## CELE_F53B3.6 (RNA-binding protein 6) in Caenorhabditis elegans [Q20711]

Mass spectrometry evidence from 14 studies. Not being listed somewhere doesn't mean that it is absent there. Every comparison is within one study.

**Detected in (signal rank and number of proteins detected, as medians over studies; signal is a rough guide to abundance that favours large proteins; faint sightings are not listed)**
- whole body	no. 1900 of 5100 (4 studies, 1300 to 3500)
- whole animal	no. 2100 of 5500 (2 studies, 2000 to 2200)
- young adult	no. 2100 of 5200 (2 studies, 1900 to 2300)
- whole organism	no. 2000 of 4500 (5 studies, 380 to 3000)

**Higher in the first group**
- day 15 vs day 1 of adulthood, wild type, in whole adult C. elegans worms: 1.6-fold (n=4)
- 200 µg/mL silica nanoparticles vs water mock control, in whole 4-day-old adult Caenorhabditis elegans EG1285 unc-47p::GFP GABAergic reporter worms: 1.8-fold (n=6)

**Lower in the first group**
- UV-B (60 mJ/cm2, 6 h) vs mock treatment, in whole L1 larvae of Caenorhabditis elegans (wild type N2): 1.6-fold (n=5)
- UV-B (60 mJ/cm2, 6 h) vs mock treatment, in whole L1 larvae of Caenorhabditis elegans lin-52(n771) mutants: 1.5-fold (n=5)
- day 6 vs day 0, wild type, in insoluble protein aggregates from Caenorhabditis elegans: 2.6-fold (n=3)